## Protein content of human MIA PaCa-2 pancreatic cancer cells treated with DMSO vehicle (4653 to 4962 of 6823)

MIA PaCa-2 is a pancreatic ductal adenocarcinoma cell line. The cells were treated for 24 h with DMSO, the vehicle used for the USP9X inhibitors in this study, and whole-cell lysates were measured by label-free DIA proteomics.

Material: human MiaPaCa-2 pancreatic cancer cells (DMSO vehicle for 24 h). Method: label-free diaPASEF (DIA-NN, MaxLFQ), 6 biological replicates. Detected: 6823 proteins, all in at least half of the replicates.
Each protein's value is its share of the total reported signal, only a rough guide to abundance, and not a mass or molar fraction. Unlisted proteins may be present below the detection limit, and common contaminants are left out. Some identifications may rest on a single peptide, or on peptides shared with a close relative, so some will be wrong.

rank	gene	protein_name	abundance (ppm)	seen_in
4653	LOXL2	Lysyl oxidase homolog 2	19	6/6
4654	GNG12	Guanine nucleotide-binding protein G(I)/G(S)/G(O) subunit gamma-12	19	6/6
4655	WDR89	WD repeat-containing protein 89	19	6/6
4656	EMC10	ER membrane protein complex subunit 10	19	5/6
4657	PDCL	Phosducin-like protein	19	6/6
4658	TMLHE	Trimethyllysine dioxygenase, mitochondrial	19	6/6
4659	GEMIN8	Gem-associated protein 8	19	6/6
4660	PLD2	Phospholipase D2	19	6/6
4661	ETFDH	Electron transfer flavoprotein-ubiquinone oxidoreductase, mitochondrial	19	6/6
4662	CHMP4A	Charged multivesicular body protein 4a	19	6/6
4663	MIER1	Mesoderm induction early response protein 1	19	6/6
4664	TMEM237	Transmembrane protein 237	19	6/6
4665	SCAF8	SR-related and CTD-associated factor 8	19	6/6
4666	PSMG4	Proteasome assembly chaperone 4	19	6/6
4667	ATE1	Arginyl-tRNA--protein transferase 1	19	6/6
4668	SNX15	Sorting nexin-15	19	6/6
4669	MGRN1	E3 ubiquitin-protein ligase MGRN1	19	6/6
4670	PRCC	Proline-rich protein PRCC	19	6/6
4671	SNX7	Sorting nexin-7	19	6/6
4672	IRF2BP1	Interferon regulatory factor 2-binding protein 1	19	6/6
4673	AKT2	RAC-beta serine/threonine-protein kinase	19	6/6
4674	OTUD7B	OTU domain-containing protein 7B	19	6/6
4675	TRAF2	TNF receptor-associated factor 2	19	6/6
4676	DNLZ	DNL-type zinc finger protein	19	6/6
4677	PNPLA2	Patatin-like phospholipase domain-containing protein 2	19	6/6
4678	MALT1	Mucosa-associated lymphoid tissue lymphoma translocation protein 1	19	6/6
4679	ANKLE2	Ankyrin repeat and LEM domain-containing protein 2	19	6/6
4680	ARPIN	Arpin	19	6/6
4681	VPS8	Vacuolar protein sorting-associated protein 8 homolog	19	6/6
4682	ANO6	Anoctamin-6	19	6/6
4683	CACTIN	Splicing factor Cactin	19	6/6
4684	NUP42	Nucleoporin NUP42	19	6/6
4685	MCL1	Induced myeloid leukemia cell differentiation protein Mcl-1	19	6/6
4686	TTPAL	Alpha-tocopherol transfer protein-like	19	6/6
4687	PRC1	Protein regulator of cytokinesis 1	19	6/6
4688	MAP4K5	Mitogen-activated protein kinase kinase kinase kinase 5	19	6/6
4689	LPIN1	Phosphatidate phosphatase LPIN1	19	6/6
4690	AASS	Alpha-aminoadipic semialdehyde synthase, mitochondrial	19	6/6
4691	MAEA	E3 ubiquitin-protein transferase MAEA	19	6/6
4692	ATM	Serine-protein kinase ATM	19	6/6
4693	SLU7	Pre-mRNA-splicing factor SLU7	19	6/6
4694	CD55	Complement decay-accelerating factor	19	6/6
4695	FADS1	Acyl-CoA (8-3)-desaturase	19	6/6
4696	RB1CC1	RB1-inducible coiled-coil protein 1	19	6/6
4697	SORT1	Sortilin	19	4/6
4698	MAFF	Transcription factor MafF	19	6/6
4699	CTIF	CBP80/20-dependent translation initiation factor	19	6/6
4700	UBXN6	UBX domain-containing protein 6	19	6/6
4701	PCDH1	Protocadherin-1	19	6/6
4702	TASOR	Protein TASOR	19	6/6
4703	CARNMT1	Carnosine N-methyltransferase	19	6/6
4704	GLT8D1	Glycosyltransferase 8 domain-containing protein 1	19	6/6
4705	N4BP1	NEDD4-binding protein 1	19	6/6
4706	USF2	Upstream stimulatory factor 2	19	6/6
4707	CDC34	Ubiquitin-conjugating enzyme E2 R1	19	6/6
4708	FAS	Tumor necrosis factor receptor superfamily member 6	19	6/6
4709	KBTBD2	Kelch repeat and BTB domain-containing protein 2	19	6/6
4710	ITSN2	Intersectin-2	19	6/6
4711	MYO19	Unconventional myosin-XIX	19	6/6
4712	AGO1	Protein argonaute-1	19	6/6
4713	MED25	Mediator of RNA polymerase II transcription subunit 25	19	6/6
4714	RNF2	E3 ubiquitin-protein ligase RING2	19	6/6
4715	SCAF1	Splicing factor, arginine/serine-rich 19	19	6/6
4716	RBIS	Ribosomal biogenesis factor	19	6/6
4717	IBTK	Inhibitor of Bruton tyrosine kinase	19	6/6
4718	ITPRID2	Protein ITPRID2	19	6/6
4719	RNF114	E3 ubiquitin-protein ligase RNF114	19	6/6
4720	COL5A2	Collagen alpha-2(V) chain	18	6/6
4721	NUBP1	Cytosolic Fe-S cluster assembly factor NUBP1	18	6/6
4722	AKAP13	A-kinase anchor protein 13	18	6/6
4723	MRPL42	Large ribosomal subunit protein mL42	18	6/6
4724	SPRY2	Protein sprouty homolog 2	18	6/6
4725	CHCHD4	Mitochondrial intermembrane space import and assembly protein 40	18	6/6
4726	CCNYL1	Cyclin-Y-like protein 1	18	6/6
4727	CTCF	Transcriptional repressor CTCF	18	6/6
4728	SLC38A10	Solute carrier family 38 member 10	18	6/6
4729	ZFYVE21	Zinc finger FYVE domain-containing protein 21	18	6/6
4730	ELMOD2	ELMO domain-containing protein 2	18	6/6
4731	GRB10	Growth factor receptor-bound protein 10	18	6/6
4732	KCMF1	E3 ubiquitin-protein ligase KCMF1	18	6/6
4733	PDK1	[Pyruvate dehydrogenase (acetyl-transferring)] kinase isozyme 1, mitochondrial	18	6/6
4734	JMJD1C	Probable JmjC domain-containing histone demethylation protein 2C	18	6/6
4735	ASDURF	ASNSD1 upstream open reading frame protein	18	6/6
4736	OXSM	3-oxoacyl-[acyl-carrier-protein] synthase, mitochondrial	18	6/6
4737	NUMBL	Numb-like protein	18	6/6
4738	LRRC8D	Volume-regulated anion channel subunit LRRC8D	18	6/6
4739	HNMT	Histamine N-methyltransferase	18	6/6
4740	KIF22	Kinesin-like protein KIF22	18	6/6
4741	CCNT1	Cyclin-T1	18	6/6
4742	TAF6	Transcription initiation factor TFIID subunit 6	18	6/6
4743	KDM2A	Lysine-specific demethylase 2A	18	6/6
4744	USP25	Ubiquitin carboxyl-terminal hydrolase 25	18	6/6
4745	TMEM63B	Mechanosensitive cation channel TMEM63B	18	6/6
4746	ABRAXAS1	BRCA1-A complex subunit Abraxas 1	18	6/6
4747	TPX2	Targeting protein for Xklp2	18	6/6
4748	KIF13B	Kinesin-like protein KIF13B	18	6/6
4749	CNNM3	Metal transporter CNNM3	18	6/6
4750	ENTPD6	Ectonucleoside triphosphate diphosphohydrolase 6	18	6/6
4751	ELOA	Elongin-A	18	6/6
4752	STRIP1	Striatin-interacting protein 1	18	6/6
4753	UQCC2	Ubiquinol-cytochrome c reductase complex assembly factor 2	18	6/6
4754	QRSL1	Glutamyl-tRNA(Gln) amidotransferase subunit A, mitochondrial	18	6/6
4755	DAXX	Death domain-associated protein 6	18	6/6
4756	DCAF6	DDB1- and CUL4-associated factor 6	18	6/6
4757	APTX	Aprataxin	18	6/6
4758	SRF	Serum response factor	18	6/6
4759	TGS1	Trimethylguanosine synthase	18	6/6
4760	CD58	Lymphocyte function-associated antigen 3	18	6/6
4761	RNF187	E3 ubiquitin-protein ligase RNF187	18	6/6
4762	CLPTM1	Putative lipid scramblase CLPTM1	18	6/6
4763	BCL7C	B-cell CLL/lymphoma 7 protein family member C	18	6/6
4764	SEPTIN4/SEPTIN7	Septin-4	18	6/6
4765	MAP4K4/MINK1/TNIK	Mitogen-activated protein kinase kinase kinase kinase 4	18	6/6
4766	PARP2	Poly [ADP-ribose] polymerase 2	18	6/6
4767	CEMIP2	Cell surface hyaluronidase CEMIP2	18	6/6
4768	ACTR3B	Actin-related protein 3B	18	6/6
4769	BRD8	Bromodomain-containing protein 8	18	6/6
4770	DHX35	Probable ATP-dependent RNA helicase DHX35	18	6/6
4771	RABEPK	Rab9 effector protein with kelch motifs	18	6/6
4772	TMF1	TATA element modulatory factor	18	6/6
4773	MIB1	E3 ubiquitin-protein ligase MIB1	18	6/6
4774	HLA-H	Putative HLA class I histocompatibility antigen, alpha chain H	18	6/6
4775	HELLS	Lymphoid-specific helicase	18	4/6
4776	ZNF507	Zinc finger protein 507	18	6/6
4777	RBM41	RNA-binding protein 41	18	6/6
4778	STK3	Serine/threonine-protein kinase 3	18	6/6
4779	VPS72	Vacuolar protein sorting-associated protein 72 homolog	18	6/6
4780	FBXW11/BTRC	F-box/WD repeat-containing protein 11	18	6/6
4781	PRIM1	DNA primase small subunit	18	6/6
4782	CEP97	Centrosomal protein of 97 kDa	18	6/6
4783	HDAC8	Histone deacetylase 8	18	5/6
4784	GRK2	Beta-adrenergic receptor kinase 1	18	6/6
4785	HAUS5	HAUS augmin-like complex subunit 5	18	6/6
4786	RNASEH2B	Ribonuclease H2 subunit B	18	6/6
4787	WDR59	GATOR2 complex protein WDR59	18	6/6
4788	SEZ6L2	Seizure 6-like protein 2	18	6/6
4789	STAT6	Signal transducer and activator of transcription 6	18	6/6
4790	NDC80	Kinetochore protein NDC80 homolog	18	6/6
4791	POLR3D	DNA-directed RNA polymerase III subunit RPC4	18	6/6
4792	CHKA	Choline kinase alpha	18	6/6
4793	VPS54	Vacuolar protein sorting-associated protein 54	18	6/6
4794	ARL5B	ADP-ribosylation factor-like protein 5B	18	6/6
4795	SCD5	Stearoyl-CoA desaturase 5	18	5/6
4796	SPIN1	Spindlin-1	18	6/6
4797	BAIAP2L1	BAR/IMD domain-containing adapter protein 2-like 1	18	6/6
4798	ETNK1	Ethanolamine kinase 1	18	6/6
4799	EML3	Echinoderm microtubule-associated protein-like 3	18	6/6
4800	ZFYVE19	Abscission/NoCut checkpoint regulator	18	6/6
4801	ABCC2	ATP-binding cassette sub-family C member 2	18	6/6
4802	FILIP1L	Filamin A-interacting protein 1-like	18	4/6
4803	NAB2	NGFI-A-binding protein 2	18	6/6
4804	CXorf38	Uncharacterized protein CXorf38	18	6/6
4805	HPF1	Histone PARylation factor 1	18	6/6
4806	CLU	Clusterin	18	6/6
4807	SETDB1	Histone-lysine N-methyltransferase SETDB1	18	6/6
4808	LMF2	Lipase maturation factor 2	18	6/6
4809	WDR47	WD repeat-containing protein 47	18	6/6
4810	ASAP1	Arf-GAP with SH3 domain, ANK repeat and PH domain-containing protein 1	17	6/6
4811	MB21D2	Nucleotidyltransferase MB21D2	17	6/6
4812	ENGASE	Cytosolic endo-beta-N-acetylglucosaminidase	17	6/6
4813	MTERF4	Transcription termination factor 4, mitochondrial	17	6/6
4814	INSR	Insulin receptor	17	6/6
4815	RSBN1	Lysine-specific demethylase 9	17	6/6
4816	ATF6B	Cyclic AMP-dependent transcription factor ATF-6 beta	17	6/6
4817	TFE3	Transcription factor E3	17	6/6
4818	PDSS2	All trans-polyprenyl-diphosphate synthase PDSS2	17	6/6
4819	EXOC6/EXOC6B	Exocyst complex component 6	17	6/6
4820	TMEM223	Transmembrane protein 223	17	6/6
4821	L1CAM	Neural cell adhesion molecule L1	17	6/6
4822	SRGAP2	SLIT-ROBO Rho GTPase-activating protein 2	17	6/6
4823	SLC49A4	Solute carrier family 49 member 4	17	6/6
4824	CTSC	Dipeptidyl peptidase 1	17	6/6
4825	TGFB1I1	Transforming growth factor beta-1-induced transcript 1 protein	17	6/6
4826	RBSN	Rabenosyn-5	17	6/6
4827	DTNA	Dystrobrevin alpha	17	6/6
4828	DMAC2	Distal membrane-arm assembly complex protein 2	17	6/6
4829	PIGU	GPI-anchor transamidase component PIGU	17	6/6
4830	MAP3K20	Mitogen-activated protein kinase kinase kinase 20	17	6/6
4831	MRPS21	Small ribosomal subunit protein bS21m	17	6/6
4832	METTL15	12S rRNA N(4)-cytidine methyltransferase METTL15	17	6/6
4833	EAPP	E2F-associated phosphoprotein	17	6/6
4834	ELP4	Elongator complex protein 4	17	6/6
4835	MICOS13	MICOS complex subunit MIC13	17	6/6
4836	IBA57	Iron-sulfur cluster assembly factor IBA57, mitochondrial	17	6/6
4837	MTR	Methionine synthase	17	6/6
4838	BTN2A1	Butyrophilin subfamily 2 member A1	17	6/6
4839	NCOR2	Nuclear receptor corepressor 2	17	6/6
4840	CHAF1B	Chromatin assembly factor 1 subunit B	17	6/6
4841	TANC1	Protein TANC1	17	6/6
4842	SYF2	Pre-mRNA-splicing factor SYF2	17	6/6
4843	RPS6KA5/RPS6KA4	Ribosomal protein S6 kinase alpha-5	17	6/6
4844	RABGAP1L	Rab GTPase-activating protein 1-like	17	6/6
4845	CUL7	Cullin-7	17	6/6
4846	TM9SF1	Transmembrane 9 superfamily member 1	17	6/6
4847	TYW3	tRNA wybutosine-synthesizing protein 3 homolog	17	6/6
4848	HLA-C	HLA class I histocompatibility antigen, C alpha chain	17	6/6
4849	RBMS1/RBMS3	RNA-binding motif, single-stranded-interacting protein 1	17	6/6
4850	XPO6	Exportin-6	17	6/6
4851	JUP/CTNNB1	Junction plakoglobin	17	6/6
4852	LPXN	Leupaxin	17	6/6
4853	VEZF1	Vascular endothelial zinc finger 1	17	6/6
4854	C4BPA	C4b-binding protein alpha chain	17	6/6
4855	MGAT4B	Alpha-1,3-mannosyl-glycoprotein 4-beta-N-acetylglucosaminyltransferase B	17	6/6
4856	PHLDA2	Pleckstrin homology-like domain family A member 2	17	6/6
4857	NUDT16L1	Tudor-interacting repair regulator protein	17	6/6
4858	RPAP1	RNA polymerase II-associated protein 1	17	6/6
4859	TBC1D17	TBC1 domain family member 17	17	6/6
4860	ANXA3	Annexin A3	17	5/6
4861	GAMT	Guanidinoacetate N-methyltransferase	17	6/6
4862	ASF1A	Histone chaperone ASF1A	17	6/6
4863	RRM2B	Ribonucleoside-diphosphate reductase subunit M2 B	17	6/6
4864	RICTOR	Rapamycin-insensitive companion of mTOR	17	6/6
4865	TDP2	Tyrosyl-DNA phosphodiesterase 2	17	6/6
4866	SH3BGRL	Adapter SH3BGRL	17	6/6
4867	CASP4	Caspase-4	17	6/6
4868	UEVLD	Ubiquitin-conjugating enzyme E2 variant 3	17	6/6
4869	ATXN3	Ataxin-3	17	6/6
4870	CBX8	Chromobox protein homolog 8	17	6/6
4871	ALG9	Alpha-1,2-mannosyltransferase ALG9	17	6/6
4872	MTA3	Metastasis-associated protein MTA3	17	6/6
4873	PIEZO1	Piezo-type mechanosensitive ion channel component 1	17	6/6
4874	TTC21B	Tetratricopeptide repeat protein 21B	17	6/6
4875	RGPD3	RanBP2-like and GRIP domain-containing protein 3	17	4/6
4876	SLC66A2	Solute carrier family 66 member 2	17	6/6
4877	TRPS1	Zinc finger transcription factor Trps1	17	6/6
4878	PHF2	Lysine-specific demethylase PHF2	17	6/6
4879	CTTNBP2NL	CTTNBP2 N-terminal-like protein	17	6/6
4880	MIEN1	Migration and invasion enhancer 1	17	6/6
4881	METTL9	Protein-L-histidine N-pros-methyltransferase	17	6/6
4882	UIMC1	BRCA1-A complex subunit RAP80	17	6/6
4883	SLC6A8	Sodium- and chloride-dependent creatine transporter 1	17	6/6
4884	TTC12	Tetratricopeptide repeat protein 12	17	5/6
4885	OSTM1	Osteopetrosis-associated transmembrane protein 1	17	6/6
4886	C1orf226	Uncharacterized protein C1orf226	17	6/6
4887	DOCK5	Dedicator of cytokinesis protein 5	17	6/6
4888	WDR83	WD repeat domain-containing protein 83	17	5/6
4889	YEATS4	YEATS domain-containing protein 4	17	6/6
4890	SLC35B1	Solute carrier family 35 member B1	17	6/6
4891	HOMER1	Homer protein homolog 1	17	6/6
4892	ZNF629	Zinc finger protein 629	17	6/6
4893	TMEM35B	Transmembrane protein 35B	17	6/6
4894	DDHD1	Phospholipase DDHD1	17	5/6
4895	INPP4B	Inositol polyphosphate 4-phosphatase type II	17	6/6
4896	WDR91	WD repeat-containing protein 91	17	6/6
4897	TBP	TATA-box-binding protein	17	6/6
4898	CRTC1	CREB-regulated transcription coactivator 1	17	6/6
4899	GPR108	Protein GPR108	17	6/6
4900	POGLUT1	Protein O-glucosyltransferase 1	17	6/6
4901	STMN3	Stathmin-3	17	6/6
4902	STX18	Syntaxin-18	17	6/6
4903	PIP4P1	Type 1 phosphatidylinositol 4,5-bisphosphate 4-phosphatase	17	6/6
4904	MTMR2	Phosphatidylinositol-3,5-bisphosphate 3-phosphatase MTMR2	17	6/6
4905	RAB11FIP1	Rab11 family-interacting protein 1	17	6/6
4906	METTL2B	tRNA N(3)-cytidine methyltransferase METTL2B	17	6/6
4907	BRD2	Bromodomain-containing protein 2	17	6/6
4908	USP17L3/USP17L5/USP17L15/…	Ubiquitin carboxyl-terminal hydrolase 17-like protein 3	17	3/6
4909	APOE	Apolipoprotein E	17	6/6
4910	CAMSAP2	Calmodulin-regulated spectrin-associated protein 2	17	6/6
4911	TRAPPC8	Trafficking protein particle complex subunit 8	17	6/6
4912	NBR1	Next to BRCA1 gene 1 protein	17	6/6
4913	TRIM27	Zinc finger protein RFP	17	6/6
4914	LMBRD2	G-protein coupled receptor-associated protein LMBRD2	17	6/6
4915	URGCP	Up-regulator of cell proliferation	17	6/6
4916	IRF2BPL	Probable E3 ubiquitin-protein ligase IRF2BPL	17	6/6
4917	PMS2	Mismatch repair endonuclease PMS2	17	6/6
4918	RP9	Retinitis pigmentosa 9 protein	17	6/6
4919	COA3	Cytochrome c oxidase assembly factor 3 homolog, mitochondrial	17	6/6
4920	PARD3	Partitioning defective 3 homolog	17	6/6
4921	HMG20B	SWI/SNF-related matrix-associated actin-dependent regulator of chromatin subfamily E member 1-related	17	6/6
4922	NSMCE2	E3 SUMO-protein ligase NSE2	17	6/6
4923	HPS5	BLOC-2 complex member HPS5	17	6/6
4924	ATG101	Autophagy-related protein 101	17	6/6
4925	SLC5A6	Sodium-dependent multivitamin transporter	17	6/6
4926	NFKBIB	NF-kappa-B inhibitor beta	17	6/6
4927	TRAPPC6B	Trafficking protein particle complex subunit 6B	17	6/6
4928	BCAT1	Branched-chain-amino-acid aminotransferase, cytosolic	17	6/6
4929	SCML2	Sex comb on midleg-like protein 2	17	6/6
4930	NEDD1	Protein NEDD1	17	6/6
4931	RNF113A	E3 ubiquitin-protein ligase RNF113A	17	6/6
4932	TJP2	Tight junction protein 2	17	5/6
4933	TMEM208	Transmembrane protein 208	17	6/6
4934	ACTR8	Actin-related protein 8	16	6/6
4935	ARIH2	E3 ubiquitin-protein ligase ARIH2	16	6/6
4936	ZNF24	Zinc finger protein 24	16	6/6
4937	ENO3	Beta-enolase	16	6/6
4938	LAMB3	Laminin subunit beta-3	16	4/6
4939	EML1/EML2	Echinoderm microtubule-associated protein-like 1	16	6/6
4940	HINT3	Adenosine 5'-monophosphoramidase HINT3	16	6/6
4941	RTL8A	Retrotransposon Gag-like protein 8A	16	6/6
4942	TCEAL3	Transcription elongation factor A protein-like 3	16	6/6
4943	HEATR5B	HEAT repeat-containing protein 5B	16	6/6
4944	VARS2	Valine--tRNA ligase, mitochondrial	16	6/6
4945	LRCH1	Leucine-rich repeat and calponin homology domain-containing protein 1	16	6/6
4946	PTPN9	Tyrosine-protein phosphatase non-receptor type 9	16	6/6
4947	ZNF362/ZNF384	Zinc finger protein 362	16	6/6
4948	ARL4C	ADP-ribosylation factor-like protein 4C	16	6/6
4949	VPS39	Vam6/Vps39-like protein	16	6/6
4950	RHOF	Rho-related GTP-binding protein RhoF	16	6/6
4951	SCPEP1	Retinoid-inducible serine carboxypeptidase	16	6/6
4952	ABHD5	1-acylglycerol-3-phosphate O-acyltransferase ABHD5	16	6/6
4953	KLHL11	Kelch-like protein 11	16	6/6
4954	SAC3D1	SAC3 domain-containing protein 1	16	6/6
4955	MYPN/PALLD	Myopalladin	16	6/6
4956	RELL1	RELT-like protein 1	16	6/6
4957	KIAA0319L	Dyslexia-associated protein KIAA0319-like protein	16	6/6
4958	KIN	DNA/RNA-binding protein KIN17	16	6/6
4959	DPYSL5	Dihydropyrimidinase-related protein 5	16	6/6
4960	EZH2	Histone-lysine N-methyltransferase EZH2	16	6/6
4961	ZMYM1	Zinc finger MYM-type protein 1	16	6/6
4962	ZNF281	Zinc finger protein 281	16	6/6